Homo sapiens LOC127814297 – RNA-binding protein 27

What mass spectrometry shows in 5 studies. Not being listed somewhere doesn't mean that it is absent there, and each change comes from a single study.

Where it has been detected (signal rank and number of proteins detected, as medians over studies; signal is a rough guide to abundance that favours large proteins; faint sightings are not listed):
* T24 cells	#1800 of 5700 (1 study)
* SEM cells	#2200 of 8100 (1 study)
* Mast97 cells	#2400 of 8700 (1 study)
* MAST109 cells	#2400 of 8700 (1 study)
* KCNR cells	#2400 of 8700 (1 study)

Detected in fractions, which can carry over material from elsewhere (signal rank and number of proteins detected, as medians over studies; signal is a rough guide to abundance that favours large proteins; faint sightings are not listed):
* JEG-3 cells, extracellular vesicles	#300 of 1600 (1 study)

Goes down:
* day 60 vs day 5 of maturation, wild type — human iPSC-derived cardiomyocytes — 4.3× (n=3)